# Staphylococcus aureus DEAD-box ATP-dependent RNA helicase CshB (cshB)

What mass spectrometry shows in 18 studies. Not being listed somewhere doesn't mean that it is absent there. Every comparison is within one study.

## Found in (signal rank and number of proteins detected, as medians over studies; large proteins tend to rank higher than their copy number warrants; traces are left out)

cultured cells; #460 of 1400 (17 studies, middle half 350 to 500)

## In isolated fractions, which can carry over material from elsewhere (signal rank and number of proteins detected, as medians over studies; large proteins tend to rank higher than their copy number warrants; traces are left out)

cultured cells, insoluble fraction; #140 of 600 (1 study)
cultured cells, cell surface; #160 of 750 (1 study)

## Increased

Staphylococcus aureus USA300 JE2 cultures in BHI broth; cefazolin (16 µg/mL) vs untreated: 1.7× (n=3)
Staphylococcus aureus JE2 (MRSA) cultures grown on agar; growth on bovine serum vs growth on BHI: 3.2× (n=5)

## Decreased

Staphylococcus aureus JE2 (MRSA) cultures grown on agar; growth in milk vs growth on bovine serum: 1.8× (n=5)